Proteome of SARS-CoV-2-infected human A549-ACE2 lung cells [1-227 of 5694]

A549 lung adenocarcinoma cells engineered to express the viral entry receptor ACE2 were pretreated with PBS vehicle for 6 hours. They were then infected with SARS-CoV-2 at high multiplicity and harvested 24 hours after infection.

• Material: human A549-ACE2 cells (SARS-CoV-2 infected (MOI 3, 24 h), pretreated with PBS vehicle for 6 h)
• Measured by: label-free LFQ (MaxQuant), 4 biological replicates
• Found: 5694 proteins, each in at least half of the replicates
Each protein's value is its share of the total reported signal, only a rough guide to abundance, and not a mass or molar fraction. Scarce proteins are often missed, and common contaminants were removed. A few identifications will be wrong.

rank	gene_name	description	matched_species	share (%)
1	ACTB	Actin, cytoplasmic 1	Homo sapiens	1.2
2	GAPDH	Glyceraldehyde-3-phosphate dehydrogenase	Homo sapiens	1
3	KRT18	Keratin, type I cytoskeletal 18	Homo sapiens	0.96
4	PKM	Pyruvate kinase PKM	Homo sapiens	0.71
5	KRT8	Keratin, type II cytoskeletal 8	Homo sapiens	0.7
6	H2AX/H2AC1	Histone H2AX	Homo sapiens	0.69
7	H2BC4/H2BC9/H2BC15/…	Histone H2B type 1-C/E/F/G/I	Homo sapiens	0.68
8	ALDH1A1	Aldehyde dehydrogenase 1A1	Homo sapiens	0.66
9	AKR1B10	Aldo-keto reductase family 1 member B10	Homo sapiens	0.65
10	H4C1	Histone H4	Homo sapiens	0.64
11	TXN	Thioredoxin	Homo sapiens	0.61
12	HNRNPA1	Heterogeneous nuclear ribonucleoprotein A1	Homo sapiens	0.61
13	LDHA	L-lactate dehydrogenase A chain	Homo sapiens	0.56
14	ANXA2/ANXA2P2	Annexin A2	Homo sapiens	0.56
15	ANXA1	Annexin A1	Homo sapiens	0.54
16	ENO1	Alpha-enolase	Homo sapiens	0.53
17	EEF1A1/EEF1A1P5	Elongation factor 1-alpha 1	Homo sapiens	0.52
18	AKR1C1	Aldo-keto reductase family 1 member C1	Homo sapiens	0.5
19	TUBA1C	Tubulin alpha-1C chain	Homo sapiens	0.5
20	NPM1	Nucleophosmin	Homo sapiens	0.45
21	TUBB4B	Tubulin beta-4B chain	Homo sapiens	0.44
22	HSP90AA1	Heat shock protein HSP 90-alpha	Homo sapiens	0.43
23	PPIA	Peptidyl-prolyl cis-trans isomerase A	Homo sapiens	0.42
24	G6PD	Glucose-6-phosphate 1-dehydrogenase	Homo sapiens	0.42
25	PRDX1	Peroxiredoxin-1	Homo sapiens	0.42
26	AKR1C2	Aldo-keto reductase family 1 member C2	Homo sapiens	0.41
27	HSP90AB1	Heat shock protein HSP 90-beta	Homo sapiens	0.41
28	UCHL1	Ubiquitin carboxyl-terminal hydrolase isozyme L1	Homo sapiens	0.4
29	IGFBP3	Insulin-like growth factor-binding protein 3	Homo sapiens	0.4
30	AKR1C3	Aldo-keto reductase family 1 member C3	Homo sapiens	0.38
31	TKT	Transketolase	Homo sapiens	0.38
32	NME2	Nucleoside diphosphate kinase B	Homo sapiens	0.36
33	HSPA8	Heat shock cognate 71 kDa protein	Homo sapiens	0.36
34	ALDOA	Fructose-bisphosphate aldolase A	Homo sapiens	0.36
35	H3C15	Histone H3.2	Homo sapiens	0.36
36	H1-2	Histone H1.2	Homo sapiens	0.35
37	RPS27A	Ubiquitin-ribosomal protein eS31 fusion protein	Homo sapiens	0.33
38	PGD	6-phosphogluconate dehydrogenase, decarboxylating	Homo sapiens	0.33
39	TMSB10	Thymosin beta-10	Homo sapiens	0.32
40	VIM	Vimentin	Homo sapiens	0.31
41	HNRNPA2B1	Heterogeneous nuclear ribonucleoproteins A2/B1	Homo sapiens	0.31
42	TUBB	Tubulin beta chain	Homo sapiens	0.3
43	S100A6	Protein S100-A6	Homo sapiens	0.3
44	NQO1	NAD(P)H dehydrogenase [quinone] 1	Homo sapiens	0.29
45	YWHAE	14-3-3 protein epsilon	Homo sapiens	0.29
46	HSPD1	60 kDa heat shock protein, mitochondrial	Homo sapiens	0.28
47	EIF5A/EIF5AL1	Eukaryotic translation initiation factor 5A-1	Homo sapiens	0.28
48	TPI1	Triosephosphate isomerase	Homo sapiens	0.28
49	RPLP2	Large ribosomal subunit protein P2	Homo sapiens	0.27
50	TMSB4X	Thymosin beta-4	Homo sapiens	0.26
51	PGK1	Phosphoglycerate kinase 1	Homo sapiens	0.26
52	TAGLN2	Transgelin-2	Homo sapiens	0.25
53	GPI	Glucose-6-phosphate isomerase	Homo sapiens	0.25
54	SLC5A6	Sodium-dependent multivitamin transporter	Homo sapiens	0.25
55	AKR1B1	Aldo-keto reductase family 1 member B1	Homo sapiens	0.25
56	EEF2	Elongation factor 2	Homo sapiens	0.25
57	PFN1	Profilin-1	Homo sapiens	0.25
58	N	Nucleoprotein	Severe acute respiratory syndrome coronavirus 2	0.25
59	ACTN4	Alpha-actinin-4	Homo sapiens	0.25
60	H2AC18/H2AC20	Histone H2A type 2-A	Homo sapiens	0.25
61	PFKM	ATP-dependent 6-phosphofructokinase, muscle type	Homo sapiens	0.24
62	HSPA1A/HSPA1B	Heat shock 70 kDa protein 1A	Homo sapiens	0.24
63	S100A4	Protein S100-A4	Homo sapiens	0.24
64	LDHB	L-lactate dehydrogenase B chain	Homo sapiens	0.23
65	GSTP1	Glutathione S-transferase P	Homo sapiens	0.22
66	SQSTM1	Sequestosome-1	Homo sapiens	0.22
67	EEF1D	Elongation factor 1-delta	Homo sapiens	0.22
68	HSPB1	Heat shock protein beta-1	Homo sapiens	0.21
69	LASP1	LIM and SH3 domain protein 1	Homo sapiens	0.21
70	RPL7	Large ribosomal subunit protein uL30	Homo sapiens	0.21
71	SLC25A6	ADP/ATP translocase 3	Homo sapiens	0.2
72	RPL4	Large ribosomal subunit protein uL4	Homo sapiens	0.2
73	YWHAZ	14-3-3 protein zeta/delta	Homo sapiens	0.2
74	CFL1	Cofilin-1	Homo sapiens	0.19
75	RPS20	Small ribosomal subunit protein uS10	Homo sapiens	0.19
76	RPL15	Large ribosomal subunit protein eL15	Homo sapiens	0.19
77	MDH2	Malate dehydrogenase, mitochondrial	Homo sapiens	0.19
78	TUBA1B	Tubulin alpha-1B chain	Homo sapiens	0.19
79	CALR	Calreticulin	Homo sapiens	0.19
80	RPS12	Small ribosomal subunit protein eS12	Homo sapiens	0.18
81	HSPE1	10 kDa heat shock protein, mitochondrial	Homo sapiens	0.18
82	HMGN2	Non-histone chromosomal protein HMG-17	Homo sapiens	0.18
83	LGALS1	Galectin-1	Homo sapiens	0.18
84	EIF4A1	Eukaryotic initiation factor 4A-I	Homo sapiens	0.18
85	CANX	Calnexin	Homo sapiens	0.18
86	DPYSL2	Dihydropyrimidinase-related protein 2	Homo sapiens	0.17
87	SLC3A2	Amino acid transporter heavy chain SLC3A2	Homo sapiens	0.17
88	KRT7	Keratin, type II cytoskeletal 7	Homo sapiens	0.17
89	FLNA	Filamin-A	Homo sapiens	0.17
90	FASN	Fatty acid synthase	Homo sapiens	0.17
91	UGDH	UDP-glucose 6-dehydrogenase	Homo sapiens	0.17
92	HNRNPK	Heterogeneous nuclear ribonucleoprotein K	Homo sapiens	0.17
93	PTGES3	Prostaglandin E synthase 3	Homo sapiens	0.16
94	NUDT4B/NUDT4/NUDT11/…	Diphosphoinositol polyphosphate phosphohydrolase NUDT4B	Homo sapiens	0.16
95	CPLX2	Complexin-2	Homo sapiens	0.16
96	PGAM1	Phosphoglycerate mutase 1	Homo sapiens	0.16
97	HMGB1/HMGB1P1	High mobility group protein B1	Homo sapiens	0.16
98	BLVRB	Flavin reductase (NADPH)	Homo sapiens	0.16
99	DBI	Acyl-CoA-binding protein	Homo sapiens	0.16
100	P4HB	Protein disulfide-isomerase	Homo sapiens	0.16
101	RPS3A	Small ribosomal subunit protein eS1	Homo sapiens	0.16
102	SOD1	Superoxide dismutase [Cu-Zn]	Homo sapiens	0.15
103	RPL17	Large ribosomal subunit protein uL22	Homo sapiens	0.15
104	CTNNB1	Catenin beta-1	Homo sapiens	0.15
105	CYB5B	Cytochrome b5 type B	Homo sapiens	0.15
106	RPS14	Small ribosomal subunit protein uS11	Homo sapiens	0.15
107	TPM3	Tropomyosin alpha-3 chain	Homo sapiens	0.15
108	HSPA5	Endoplasmic reticulum chaperone BiP	Homo sapiens	0.15
109	RPS13	Small ribosomal subunit protein uS15	Homo sapiens	0.15
110	RPSA	Small ribosomal subunit protein uS2	Homo sapiens	0.15
111	RPL8	Large ribosomal subunit protein uL2	Homo sapiens	0.15
112	S100A10	Protein S100-A10	Homo sapiens	0.15
113	RAN	GTP-binding nuclear protein Ran	Homo sapiens	0.15
114	MYL6	Myosin light polypeptide 6	Homo sapiens	0.14
115	RPS2	Small ribosomal subunit protein uS5	Homo sapiens	0.14
116	TXNRD1	Thioredoxin reductase 1, cytoplasmic	Homo sapiens	0.14
117	RPS10	Small ribosomal subunit protein eS10	Homo sapiens	0.14
118	ACLY	ATP-citrate synthase	Homo sapiens	0.14
119	PEBP1	Phosphatidylethanolamine-binding protein 1	Homo sapiens	0.14
120	ETFA	Electron transfer flavoprotein subunit alpha, mitochondrial	Homo sapiens	0.14
121	CALM3/CALM2/CALM1	Calmodulin-3	Homo sapiens	0.14
122	RPL23A	Large ribosomal subunit protein uL23	Homo sapiens	0.14
123	S100A11	Protein S100-A11	Homo sapiens	0.14
124	HNRNPH1	Heterogeneous nuclear ribonucleoprotein H	Homo sapiens	0.14
125	MIF	Macrophage migration inhibitory factor	Homo sapiens	0.14
126	SFN	14-3-3 protein sigma	Homo sapiens	0.14
127	C1QBP	Complement component 1 Q subcomponent-binding protein, mitochondrial	Homo sapiens	0.14
128	RPL26	Large ribosomal subunit protein uL24	Homo sapiens	0.14
129	RPL5	Large ribosomal subunit protein uL18	Homo sapiens	0.14
130	RPL12	Large ribosomal subunit protein uL11	Homo sapiens	0.13
131	HNRNPA0	Heterogeneous nuclear ribonucleoprotein A0	Homo sapiens	0.13
132	SET	Protein SET	Homo sapiens	0.13
133	VCP	Transitional endoplasmic reticulum ATPase	Homo sapiens	0.13
134	RPL10A	Large ribosomal subunit protein uL1	Homo sapiens	0.13
135	YWHAB	14-3-3 protein beta/alpha	Homo sapiens	0.13
136	ATP5F1B	ATP synthase F(1) complex subunit beta, mitochondrial	Homo sapiens	0.13
137	CRIP1	Cysteine-rich protein 1	Homo sapiens	0.13
138	PCBP1	Poly(rC)-binding protein 1	Homo sapiens	0.13
139	FKBP1A	Peptidyl-prolyl cis-trans isomerase FKBP1A	Homo sapiens	0.13
140	AHNAK	Neuroblast differentiation-associated protein AHNAK	Homo sapiens	0.13
141	CCT6A	T-complex protein 1 subunit zeta	Homo sapiens	0.13
142	LMNA	Prelamin-A/C	Homo sapiens	0.12
143	TUBB2B	Tubulin beta-2B chain	Homo sapiens	0.12
144	CLTC	Clathrin heavy chain 1	Homo sapiens	0.12
145	AHCY	Adenosylhomocysteinase	Homo sapiens	0.12
146	HSP90B1	Endoplasmin	Homo sapiens	0.12
147	PDIA3	Protein disulfide-isomerase A3	Homo sapiens	0.12
148	RPS5	Small ribosomal subunit protein uS7	Homo sapiens	0.12
149	FLNB	Filamin-B	Homo sapiens	0.12
150	RPS19	Small ribosomal subunit protein eS19	Homo sapiens	0.12
151	ATPAF1	ATP synthase mitochondrial F1 complex assembly factor 1	Homo sapiens	0.12
152	RPS4X	Small ribosomal subunit protein eS4, X isoform	Homo sapiens	0.11
153	NAP1L1	Nucleosome assembly protein 1-like 1	Homo sapiens	0.11
154	RPLP1	Large ribosomal subunit protein P1	Homo sapiens	0.11
155	TCP1	T-complex protein 1 subunit alpha	Homo sapiens	0.11
156	WDR11	WD repeat-containing protein 11	Homo sapiens	0.11
157	GSR	Glutathione reductase, mitochondrial	Homo sapiens	0.11
158	ATP5F1A	ATP synthase F(1) complex subunit alpha, mitochondrial	Homo sapiens	0.11
159	HNRNPU	Heterogeneous nuclear ribonucleoprotein U	Homo sapiens	0.11
160	RPS3	Small ribosomal subunit protein uS3	Homo sapiens	0.11
161	PARK7	Parkinson disease protein 7	Homo sapiens	0.11
162	RPS15	Small ribosomal subunit protein uS19	Homo sapiens	0.11
163	EEF1G	Elongation factor 1-gamma	Homo sapiens	0.11
164	ALDH3A1	Aldehyde dehydrogenase, dimeric NADP-preferring	Homo sapiens	0.11
165	RPS9	Small ribosomal subunit protein uS4	Homo sapiens	0.11
166	RTN4	Reticulon-4	Homo sapiens	0.11
167	RPL18A	Large ribosomal subunit protein eL20	Homo sapiens	0.11
168	YBX3	Y-box-binding protein 3	Homo sapiens	0.11
169	PTBP1	Polypyrimidine tract-binding protein 1	Homo sapiens	0.1
170	TALDO1	Transaldolase	Homo sapiens	0.1
171	RACK1	Small ribosomal subunit protein RACK1	Homo sapiens	0.1
172	IPO4	Importin-4	Homo sapiens	0.1
173	NCL	Nucleolin	Homo sapiens	0.1
174	RC3H1	Roquin-1	Homo sapiens	0.1
175	HNRNPL	Heterogeneous nuclear ribonucleoprotein L	Homo sapiens	0.1
176	RPL3	Large ribosomal subunit protein uL3	Homo sapiens	0.1
177	SERBP1	SERPINE1 mRNA-binding protein 1	Homo sapiens	0.1
178	YWHAQ	14-3-3 protein theta	Homo sapiens	0.1
179	CCT3	T-complex protein 1 subunit gamma	Homo sapiens	0.1
180	AKR1A1	Aldo-keto reductase family 1 member A1	Homo sapiens	0.099
181	PRDX3	Thioredoxin-dependent peroxide reductase, mitochondrial	Homo sapiens	0.099
182	MSN	Moesin	Homo sapiens	0.098
183	BAZ1A	Bromodomain adjacent to zinc finger domain protein 1A	Homo sapiens	0.098
184	RPL14	Large ribosomal subunit protein eL14	Homo sapiens	0.097
185	RPS18	Small ribosomal subunit protein uS13	Homo sapiens	0.097
186	HSPA9	Stress-70 protein, mitochondrial	Homo sapiens	0.097
187	RPS23	Small ribosomal subunit protein uS12	Homo sapiens	0.097
188	CD44	CD44 antigen	Homo sapiens	0.097
189	RPS7	Small ribosomal subunit protein eS7	Homo sapiens	0.096
190	RPL7A	Large ribosomal subunit protein eL8	Homo sapiens	0.096
191	BANF1	Barrier-to-autointegration factor	Homo sapiens	0.095
192	RPL13	Large ribosomal subunit protein eL13	Homo sapiens	0.095
193	SP100	Nuclear autoantigen Sp-100	Homo sapiens	0.095
194	H2AZ2/H2AZ1	Histone H2A.V	Homo sapiens	0.094
195	RPL6	Large ribosomal subunit protein eL6	Homo sapiens	0.094
196	SFPQ	Splicing factor, proline- and glutamine-rich	Homo sapiens	0.094
197	DDX5	Probable ATP-dependent RNA helicase DDX5	Homo sapiens	0.093
198	PFKP	ATP-dependent 6-phosphofructokinase, platelet type	Homo sapiens	0.093
199	MCM6	DNA replication licensing factor MCM6	Homo sapiens	0.093
200	BASP1	Brain acid soluble protein 1	Homo sapiens	0.092
201	STIP1	Stress-induced-phosphoprotein 1	Homo sapiens	0.092
202	PCNA	Proliferating cell nuclear antigen	Homo sapiens	0.092
203	MYH9	Myosin-9	Homo sapiens	0.09
204	HMGA1	High mobility group protein HMG-I/HMG-Y	Homo sapiens	0.09
205	YBX1	Y-box-binding protein 1	Homo sapiens	0.09
206	GLRX3	Glutaredoxin-3	Homo sapiens	0.09
207	RPL19	Large ribosomal subunit protein eL19	Homo sapiens	0.09
208	HINT1	Adenosine 5'-monophosphoramidase HINT1	Homo sapiens	0.09
209	ACTN1	Alpha-actinin-1	Homo sapiens	0.089
210	TPT1	Translationally-controlled tumor protein	Homo sapiens	0.089
211	FUBP1	Far upstream element-binding protein 1	Homo sapiens	0.087
212	ANXA5	Annexin A5	Homo sapiens	0.087
213	PA2G4	Proliferation-associated protein 2G4	Homo sapiens	0.087
214	PABPC1/PABPC3	Polyadenylate-binding protein 1	Homo sapiens	0.087
215	HNRNPM	Heterogeneous nuclear ribonucleoprotein M	Homo sapiens	0.087
216	COX4I1	Cytochrome c oxidase subunit 4 isoform 1, mitochondrial	Homo sapiens	0.087
217	NUTF2	Nuclear transport factor 2	Homo sapiens	0.087
218	ARHGDIA	Rho GDP-dissociation inhibitor 1	Homo sapiens	0.086
219	DSTN	Destrin	Homo sapiens	0.086
220	PSMD13	26S proteasome non-ATPase regulatory subunit 13	Homo sapiens	0.085
221	SARS2	Serine--tRNA ligase, mitochondrial	Homo sapiens	0.085
222	RPS15A	Small ribosomal subunit protein uS8	Homo sapiens	0.084
223	H3-3A	Histone H3.3	Homo sapiens	0.084
224	RPL27	Large ribosomal subunit protein eL27	Homo sapiens	0.084
225	XRCC5	X-ray repair cross-complementing protein 5	Homo sapiens	0.083
226	RPS26/RPS26P11	Small ribosomal subunit protein eS26	Homo sapiens	0.083
227	PSMA5	Proteasome subunit alpha type-5	Homo sapiens	0.083

Cytoplasmic actin, GAPDH, keratins 8 and 18, histones and glycolytic and NRF2-target enzymes make up the top of the list, much as in uninfected cells of this line.